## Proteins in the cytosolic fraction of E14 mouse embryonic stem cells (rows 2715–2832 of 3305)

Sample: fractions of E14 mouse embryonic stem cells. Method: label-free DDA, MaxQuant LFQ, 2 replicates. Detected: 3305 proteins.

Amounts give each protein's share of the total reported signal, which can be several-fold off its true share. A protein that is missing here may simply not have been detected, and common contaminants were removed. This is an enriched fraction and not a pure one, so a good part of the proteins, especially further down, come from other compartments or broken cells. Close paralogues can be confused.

rank	gene	description	amount (ppm)	seen_in	annotated_in
2715	H2-K1	H-2 class I histocompatibility antigen, K-B alpha chain	8.3	1/2	membrane
2716	Alg5	Dolichyl-phosphate beta-glucosyltransferase	8.3	1/2	endoplasmic reticulum
2717	Trmt10a	tRNA methyltransferase 10 homolog A	8.3	1/2	nucleus and nucleolus
2718	Msantd2	Myb/SANT-like DNA-binding domain-containing protein 2	8.3	1/2	
2719	Mtif2	Translation initiation factor IF-2, mitochondrial	8.3	1/2	mitochondrion
2720	Taok1	Serine/threonine-protein kinase TAO1	8.2	1/2	cytoplasm
2721	Iqgap2	Ras GTPase-activating-like protein IQGAP2	8.2	1/2	
2722	Gtf2h4	General transcription factor IIH subunit 4	8.2	1/2	nucleus
2723	Reps1	RalBP1-associated Eps domain-containing protein 1	8.2	1/2	membrane and clathrin-coated pit
2724	Pea15	Astrocytic phosphoprotein PEA-15	8.1	1/2	cytoplasm
2725	Ppip5k2	Inositol hexakisphosphate and diphosphoinositol-pentakisphosphate kinase 2	8.1	1/2	cytoplasm and cytosol
2726	Ccdc12	Coiled-coil domain-containing protein 12	8.1	1/2	
2727	Mrpl2	Large ribosomal subunit protein uL2m	8.1	1/2	mitochondrion
2728	Rrs1	Ribosome biogenesis regulatory protein homolog	8.1	1/2	nucleus and nucleolus
2729	Mrps5	Small ribosomal subunit protein uS5m	8.1	1/2	mitochondrion
2730	Gid8	Glucose-induced degradation protein 8 homolog	8.1	1/2	cytoplasm and nucleus
2731	Lsm14b	Protein LSM14 homolog B	8.1	1/2	cytoplasm and cytoplasmic ribonucleoprotein granule
2732	Rnf126	E3 ubiquitin-protein ligase RNF126	8.1	1/2	cytoplasm and nucleus
2733	Golga5	Golgin subfamily A member 5	8.1	1/2	Golgi
2734	Ccnk	Cyclin-K	8.1	1/2	nucleus
2735	Cdc26	Anaphase-promoting complex subunit CDC26	8.1	1/2	nucleus
2736	Poglut2	Protein O-glucosyltransferase 2	8.1	1/2	endoplasmic reticulum
2737	Grb7	Growth factor receptor-bound protein 7	8	1/2	cytoplasm and cell projection
2738	Ints11	Integrator complex subunit 11	8	1/2	nucleus and cytoplasm
2739	Ppp2cb	Serine/threonine-protein phosphatase 2A catalytic subunit beta isoform	8	1/2	cytoplasm and nucleus
2740	Cdc20	Cell division cycle protein 20 homolog	8	1/2	cytoplasm and cytoskeleton
2741	Cep55	Centrosomal protein of 55 kDa	8	1/2	cytoplasm and cytoskeleton
2742	Itpk1	Inositol-tetrakisphosphate 1-kinase	8	1/2	
2743	Yif1b	Protein YIF1B	8	1/2	endoplasmic reticulum and Golgi
2744	Pbrm1	Protein polybromo-1	8	1/2	nucleus
2745	Lrrc57	Leucine-rich repeat-containing protein 57	8	1/2	membrane
2746	Mrpl18	Large ribosomal subunit protein uL18m	7.9	1/2	mitochondrion
2747	Crtap	Cartilage-associated protein	7.9	1/2	secreted and extracellular space
2748	Pcbp3	Poly(rC)-binding protein 3	7.9	1/2	cytoplasm
2749	Ndufs7	NADH dehydrogenase [ubiquinone] iron-sulfur protein 7, mitochondrial	7.9	1/2	mitochondrion
2750	Cdk5rap3	CDK5 regulatory subunit-associated protein 3	7.9	1/2	endoplasmic reticulum and cytoplasm
2751	Bri3bp	BRI3-binding protein	7.9	1/2	mitochondrion
2752	Tor1aip2	Torsin-1A-interacting protein 2	7.9	1/2	endoplasmic reticulum and nucleus
2753	Itch	E3 ubiquitin-protein ligase Itchy	7.9	1/2	cell membrane and cytoplasm
2754	Ints5	Integrator complex subunit 5	7.9	1/2	nucleus and cytoplasm
2755	Aacs	Acetoacetyl-CoA synthetase	7.8	1/2	cytoplasm and cytosol
2756	Nudt16l1	Tudor-interacting repair regulator protein	7.8	1/2	nucleus
2757	Smap1	Stromal membrane-associated protein 1	7.8	1/2	cell membrane
2758	Mia2	Melanoma inhibitory activity protein 2	7.8	1/2	endoplasmic reticulum
2759	Arl6	ADP-ribosylation factor-like protein 6	7.8	1/2	cell projection and cilium membrane
2760	Pias2	E3 SUMO-protein ligase PIAS2	7.8	1/2	nucleus and pml body
2761	Abcg2	Broad substrate specificity ATP-binding cassette transporter ABCG2	7.8	1/2	cell membrane and apical cell membrane
2762	Pip4k2b	Phosphatidylinositol 5-phosphate 4-kinase type-2 beta	7.8	1/2	endoplasmic reticulum and cell membrane
2763	Tma7	Translation machinery-associated protein 7	7.8	1/2	
2764	Lgalsl	Galectin-related protein	7.7	1/2	
2765	Ndufa13	NADH dehydrogenase [ubiquinone] 1 alpha subcomplex subunit 13	7.7	1/2	mitochondrion and nucleus
2766	Ndufb10	NADH dehydrogenase [ubiquinone] 1 beta subcomplex subunit 10	7.7	1/2	mitochondrion
2767	Zfpl1	Zinc finger protein-like 1	7.7	1/2	Golgi
2768	Bag4	BAG family molecular chaperone regulator 4	7.7	1/2	cytoplasm
2769	Rps19bp1	Active regulator of SIRT1	7.7	1/2	nucleus and nucleolus
2770	Sumf2	Inactive C-alpha-formylglycine-generating enzyme 2	7.7	1/2	endoplasmic reticulum
2771	Ptk2	Focal adhesion kinase 1	7.7	1/2	cell junction and focal adhesion
2772	Cggbp1	CGG triplet repeat-binding protein 1	7.7	1/2	nucleus
2773	Prkra	Interferon-inducible double-stranded RNA-dependent protein kinase activator A	7.7	1/2	cytoplasm and perinuclear region
2774	Riok1	Serine/threonine-protein kinase RIO1	7.7	1/2	cytoplasm and cytosol
2775	Plod1	Procollagen-lysine,2-oxoglutarate 5-dioxygenase 1	7.6	1/2	rough endoplasmic reticulum membrane
2776	Arfgap1	ADP-ribosylation factor GTPase-activating protein 1	7.6	1/2	cytoplasm and Golgi
2777	Hgh1	Protein HGH1 homolog	7.6	1/2	
2778	Klc4	Kinesin light chain 4	7.6	1/2	cytoplasm and cytoskeleton
2779	Sugp1	SURP and G-patch domain-containing protein 1	7.6	1/2	nucleus
2780	Srp19	Signal recognition particle 19 kDa protein	7.6	1/2	cytoplasm and nucleus
2781	Rpap1	RNA polymerase II-associated protein 1	7.6	1/2	nucleus
2782	Rangrf	Ran guanine nucleotide release factor	7.6	1/2	nucleus and cytoplasm
2783	Mrpl23	Large ribosomal subunit protein uL23m	7.6	1/2	mitochondrion
2784	Ttc4	Tetratricopeptide repeat protein 4	7.6	1/2	nucleus and nucleoplasm
2785	Rad23a	UV excision repair protein RAD23 homolog A	7.5	1/2	nucleus
2786	Ttf2	Transcription termination factor 2	7.5	1/2	cytoplasm and nucleus
2787	Hook2	Protein Hook homolog 2	7.5	1/2	cytoplasm and cytoskeleton
2788	Dpf2	Zinc finger protein ubi-d4	7.5	1/2	nucleus and cytoplasm
2789	Atp6ap1	V-type proton ATPase subunit S1	7.5	1/2	endoplasmic reticulum and cytoplasmic vesicle
2790	Dnajb12	DnaJ homolog subfamily B member 12	7.5	1/2	endoplasmic reticulum and nucleus
2791	Rpp40	Ribonuclease P protein subunit p40	7.5	1/2	nucleus and nucleolus
2792	Thada	tRNA (32-2'-O)-methyltransferase regulator THADA	7.4	1/2	
2793	Cmc1	COX assembly mitochondrial protein homolog	7.4	1/2	mitochondrion
2794	Aven	Cell death regulator Aven	7.4	1/2	endomembrane system
2795	Fiz1	Flt3-interacting zinc finger protein 1	7.4	1/2	cytoplasm and nucleus
2796	Acap2	Arf-GAP with coiled-coil, ANK repeat and PH domain-containing protein 2	7.4	1/2	endosome membrane and cell membrane
2797	Tbl2	Transducin beta-like protein 2	7.3	1/2	
2798	Poglut1	Protein O-glucosyltransferase 1	7.3	1/2	endoplasmic reticulum
2799	Dock5	Dedicator of cytokinesis protein 5	7.3	1/2	cytoplasm and cell membrane
2800	Cers2	Ceramide synthase 2	7.3	1/2	endoplasmic reticulum
2801	Gmppa	Mannose-1-phosphate guanylyltransferase regulatory subunit alpha	7.3	1/2	cytoplasm
2802	Tbp/Tbpl2	TATA-box-binding protein	7.3	1/2	nucleus
2803	Nfs1	Cysteine desulfurase	7.2	1/2	mitochondrion
2804	Smg8	Nonsense-mediated mRNA decay factor SMG8	7.2	1/2	
2805	Pogz	Pogo transposable element with ZNF domain	7.2	1/2	nucleus and chromosome
2806	Kcmf1	E3 ubiquitin-protein ligase KCMF1	7.2	1/2	cytoplasm and late endosome
2807	Cbl	E3 ubiquitin-protein ligase CBL	7.2	1/2	cytoplasm and cell membrane
2808	Sccpdh	Saccharopine dehydrogenase-like oxidoreductase	7.2	1/2	
2809	Q91V76	Ester hydrolase C11orf54 homolog	7.2	1/2	nucleus and cytoplasm
2810	Fbxw8	F-box/WD repeat-containing protein 8	7.2	2/2	cytoplasm and perinuclear region
2811	Trmt5	tRNA (guanine(37)-N(1))-methyltransferase	7.2	1/2	mitochondrion and nucleus
2812	Cnpy3	Protein canopy homolog 3	7.2	1/2	endoplasmic reticulum
2813	Hagh	Hydroxyacylglutathione hydrolase, mitochondrial	7.1	1/2	mitochondrion and cytoplasm
2814	Ndufb3	NADH dehydrogenase [ubiquinone] 1 beta subcomplex subunit 3	7.1	1/2	mitochondrion
2815	Ckmt1	Creatine kinase U-type, mitochondrial	7.1	1/2	mitochondrion
2816	Racgap1	Rac GTPase-activating protein 1	7.1	1/2	nucleus and cytoplasm
2817	Lama5	Laminin subunit alpha-5	7.1	1/2	secreted and extracellular space
2818	Pex14	Peroxisomal membrane protein PEX14	7.1	1/2	peroxisome
2819	Mrpl32	Large ribosomal subunit protein bL32m	7.1	1/2	mitochondrion
2820	Ercc3	General transcription and DNA repair factor IIH helicase/translocase subunit XPB	7	1/2	nucleus
2821	Esyt2	Extended synaptotagmin-2	7	1/2	cell membrane and endoplasmic reticulum
2822	Ecd	Protein ecdysoneless homolog	7	1/2	cytoplasm and nucleus
2823	Dcun1d5	DCN1-like protein 5	7	1/2	nucleus and cytoplasm
2824	Usp36	Ubiquitin carboxyl-terminal hydrolase 36	7	1/2	nucleus and nucleolus
2825	Exoc3	Exocyst complex component 3	7	1/2	cytoplasm and perinuclear region
2826	Lnpk	Endoplasmic reticulum junction formation protein lunapark	7	1/2	endoplasmic reticulum
2827	Tsg101	Tumor susceptibility gene 101 protein	6.9	1/2	cytoplasm and early endosome membrane
2828	Rbms1/Rbms3	RNA-binding motif, single-stranded-interacting protein 1	6.9	1/2	nucleus
2829	Slc7a6os	Probable RNA polymerase II nuclear localization protein SLC7A6OS	6.9	1/2	cytoplasm and nucleus
2830	Me1	NADP-dependent malic enzyme	6.9	1/2	cytoplasm
2831	Rngtt	mRNA-capping enzyme	6.9	1/2	nucleus
2832	Dnajc19	Mitochondrial import inner membrane translocase subunit TIM14	6.9	1/2	mitochondrion